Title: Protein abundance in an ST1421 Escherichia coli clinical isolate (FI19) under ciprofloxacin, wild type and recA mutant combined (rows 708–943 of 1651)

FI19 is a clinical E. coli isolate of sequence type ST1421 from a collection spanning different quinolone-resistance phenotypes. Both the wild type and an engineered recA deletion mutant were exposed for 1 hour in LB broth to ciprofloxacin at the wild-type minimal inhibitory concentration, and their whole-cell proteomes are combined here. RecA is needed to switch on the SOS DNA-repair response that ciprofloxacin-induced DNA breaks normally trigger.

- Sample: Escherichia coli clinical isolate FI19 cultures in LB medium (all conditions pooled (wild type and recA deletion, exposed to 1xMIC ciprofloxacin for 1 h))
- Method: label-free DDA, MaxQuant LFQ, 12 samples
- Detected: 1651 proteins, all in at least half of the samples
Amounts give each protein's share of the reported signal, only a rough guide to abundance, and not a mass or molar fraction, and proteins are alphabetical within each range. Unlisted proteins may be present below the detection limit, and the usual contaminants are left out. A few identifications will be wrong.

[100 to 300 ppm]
- amiA [ECFI19_02366]
- ampH [ECFI19_00348]
- aroA [ECFI19_00884]
- aroE [ECFI19_03202]
- aroG [ECFI19_00723]
- artP [ECFI19_00838]
- asnA [ECFI19_03680]
- basR [ECFI19_04086]
- chbB [ECFI19_01700]
- clpA [ECFI19_00856]
- cmoB [ECFI19_01841]
- cnoX [ECFI19_00471]
- codA [ECFI19_00304]
- corC [ECFI19_00626]
- cra [ECFI19_00082]
- creA [ECFI19_04345]
- csdE [ECFI19_02719]
- cysB [ECFI19_01236]
- cysE [ECFI19_03551]
- cysQ [ECFI19_04192]
- dapB [ECFI19_00031]
- dapE [ECFI19_02398]
- dcp [ECFI19_01500]
- dedD [ECFI19_02261]
- dhaK [ECFI19_01153]
- diaA [ECFI19_03062]
- dinI [ECFI19_01035]
- dnaA [ECFI19_03637]
- dsdA [ECFI19_02295]
- dusA [ECFI19_04003]
- epmA [ECFI19_04132]
- era [ECFI19_02504]
- evgA [ECFI19_02298]
- fadR [ECFI19_01140]
- FAZ83_00685 [ECFI19_02272]
- FAZ83_01495 [ECFI19_02096]
- FAZ83_02390 [ECFI19_01745]
- FAZ83_02465 [ECFI19_01729]
- FAZ83_02920 [ECFI19_01631]
- FAZ83_02985 [ECFI19_01617]
- FAZ83_03195 [ECFI19_01574]
- FAZ83_04020 [ECFI19_02944]
- FAZ83_04115 [ECFI19_02967]
- FAZ83_04550 [ECFI19_03060]
- FAZ83_05910 [ECFI19_02813]
- FAZ83_06085 [ECFI19_02847]
- FAZ83_06135 [ECFI19_02857]
- FAZ83_07480 [ECFI19_02397]
- FAZ83_07600 [ECFI19_02423]
- FAZ83_08950 [ECFI19_00328]
- FAZ83_09315 [ECFI19_04005]
- FAZ83_09320 [ECFI19_04006]
- FAZ83_09745 [ECFI19_04112]
- FAZ83_10140 [ECFI19_00586]
- FAZ83_10145 [ECFI19_00584]
- FAZ83_10930 [ECFI19_03345]
- FAZ83_10970 [ECFI19_03337]
- FAZ83_11195 [ECFI19_03289]
- FAZ83_11265 [ECFI19_03276]
- FAZ83_11300 [ECFI19_03269]
- FAZ83_11380 [ECFI19_03418]
- FAZ83_11410 [ECFI19_03424]
- FAZ83_11610 [ECFI19_03457]
- FAZ83_12380 [ECFI19_00890]
- FAZ83_12930 [ECFI19_04293]
- FAZ83_13370 [ECFI19_03632]
- FAZ83_14250 [ECFI19_03721]
- FAZ83_14600 [ECFI19_00977]
- FAZ83_14675 [ECFI19_00992]
- FAZ83_14725 [ECFI19_01007]
- FAZ83_15950 [ECFI19_04200]
- FAZ83_16510 [ECFI19_02013]
- FAZ83_16600 [ECFI19_01994]
- FAZ83_16680 [ECFI19_00392]
- FAZ83_16890 [ECFI19_00435]
- FAZ83_17885 [ECFI19_01395]
- FAZ83_17915 [ECFI19_01389]
- FAZ83_17985 [ECFI19_01376]
- FAZ83_18125 [ECFI19_01929]
- FAZ83_18630 [ECFI19_03851]
- FAZ83_18980 [ECFI19_01130]
- FAZ83_19525 [ECFI19_00455]
- FAZ83_20090 [ECFI19_01247]
- FAZ83_20305 [ECFI19_01294]
- FAZ83_20950 [ECFI19_01212]
- FAZ83_21125 [ECFI19_00743]
- FAZ83_22310 [ECFI19_03945]
- FAZ83_22680 [ECFI19_02389]
- FAZ83_22795 [ECFI19_01102]
- FAZ83_23450 [ECFI19_01417]
- FAZ83_23655 [ECFI19_00650]
- FAZ83_24290 [ECFI19_03545]
- FAZ83_24385 [ECFI19_01123]
- FAZ83_25575 [ECFI19_00382]
- fbaB [ECFI19_02030]
- fdxH [ECFI19_01439]
- fecA [ECFI19_04259]
- folC [ECFI19_02262]
- folE [ECFI19_02089]
- folX [ECFI19_02250]
- frmR [ECFI19_00332]
- fruA [ECFI19_02104]
- fruK [ECFI19_02105]
- ftsA [ECFI19_00096]
- ftsE [ECFI19_03386]
- ftsP [ECFI19_02928]
- galK [ECFI19_00726]
- glgB [ECFI19_03354]
- glgC [ECFI19_03352]
- glnQ [ECFI19_00781]
- glpB [ECFI19_02188]
- glpC [ECFI19_02189]
- gmhB [ECFI19_00204]
- gpsA [ECFI19_03552]
- grxB [ECFI19_01039]
- gshA [ECFI19_02599]
- gutQ [ECFI19_02620]
- hemE [ECFI19_03943]
- hemG [ECFI19_03788]
- hisB [ECFI19_01983]
- hrpB [ECFI19_00146]
- hxpA [ECFI19_02240]
- iadA [ECFI19_04282]
- ibaG [ECFI19_03108]
- ibpB [ECFI19_03620]
- ilvC [ECFI19_03709]
- ilvE [ECFI19_03705]
- iscX [ECFI19_02457]
- ispH [ECFI19_00029]
- kdgR [ECFI19_01792]
- kdsD [ECFI19_03115]
- ligA [ECFI19_02343]
- lpoB [ECFI19_01081]
- lptE [ECFI19_00616]
- lpxD [ECFI19_00180]
- lrp [ECFI19_00864]
- mdaB [ECFI19_02938]
- menC [ECFI19_02209]
- minC [ECFI19_01127]
- mlaF [ECFI19_03113]
- mltA [ECFI19_02721]
- moaE [ECFI19_00756]
- modC [ECFI19_00734]
- moeA [ECFI19_00799]
- mrcA [ECFI19_03319]
- mtnN [ECFI19_00157]
- mukB [ECFI19_00900]
- mukE [ECFI19_00899]
- mukF [ECFI19_00898]
- murC [ECFI19_00093]
- murD [ECFI19_00090]
- murF [ECFI19_00088]
- murQ [ECFI19_02359]
- mutS [ECFI19_02646]
- narH [ECFI19_01184]
- nifJ [ECFI19_01338]
- nlpD [ECFI19_02655]
- nlpI [ECFI19_03076]
- nudE [ECFI19_03320]
- nudJ [ECFI19_01108]
- nuoI [ECFI19_02225]
- osmC [ECFI19_01446]
- oxyR [ECFI19_03905]
- parC [ECFI19_02930]
- parE [ECFI19_02940]
- pdhR [ECFI19_00117]
- pdxB [ECFI19_02267]
- pmbA [ECFI19_04213]
- pncA [ECFI19_01730]
- pntA [ECFI19_01553]
- pntB [ECFI19_01552]
- poxB [ECFI19_00845]
- ppnN [ECFI19_02702]
- proC [ECFI19_00358]
- purC [ECFI19_02403]
- purE [ECFI19_00498]
- purR [ECFI19_01611]
- pyrI [ECFI19_04223]
- rapZ [ECFI19_03123]
- rdgC [ECFI19_00365]
- rfaH [ECFI19_03778]
- rfbA [ECFI19_03724]
- rihC [ECFI19_00030]
- rlmE [ECFI19_03096]
- rlmH [ECFI19_00611]
- rlmKL [ECFI19_00920]
- rlmM [ECFI19_02713]
- rlpA [ECFI19_00608]
- rluC [ECFI19_01061]
- rnpA [ECFI19_03640]
- robA [ECFI19_04344]
- rpoS [ECFI19_02654]
- rsgA [ECFI19_04138]
- rsmB [ECFI19_03209]
- rsmD [ECFI19_03388]
- rsmI [ECFI19_03059]
- rsuA [ECFI19_02121]
- ruvA [ECFI19_01831]
- ruvB [ECFI19_01830]
- sapA [ECFI19_01257]
- sixA [ECFI19_02282]
- sodA [ECFI19_03849]
- solA [ECFI19_01033]
- speE [ECFI19_00126]
- speG [ECFI19_01532]
- sseA [ECFI19_02452]
- tatB [ECFI19_03775]
- tesB [ECFI19_00425]
- tldD [ECFI19_03162]
- tolQ [ECFI19_00702]
- trmA [ECFI19_03909]
- truB [ECFI19_03081]
- truD [ECFI19_02658]
- tsaC [ECFI19_03203]
- tsaE [ECFI19_04145]
- ttcA [ECFI19_01312]
- ubiD [ECFI19_03779]
- uvrA [ECFI19_04013]
- uvrY [ECFI19_01885]
- wecC [ECFI19_03722]
- yaaA [ECFI19_00006]
- yajL [ECFI19_00396]
- ybiB [ECFI19_00771]
- ychN [ECFI19_01177]
- yciA [ECFI19_01214]
- ydgT [ECFI19_01575]
- yeaK [ECFI19_01750]
- yecA [ECFI19_01879]
- yfcD [ECFI19_02246]
- ygfB [ECFI19_02821]
- yghU [ECFI19_02898]
- yigL [ECFI19_03763]
- yqaB [ECFI19_02601]
- znuA [ECFI19_01827]

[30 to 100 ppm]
- FAZ83_02750 [ECFI19_01668]
- FAZ83_03255 [ECFI19_01562]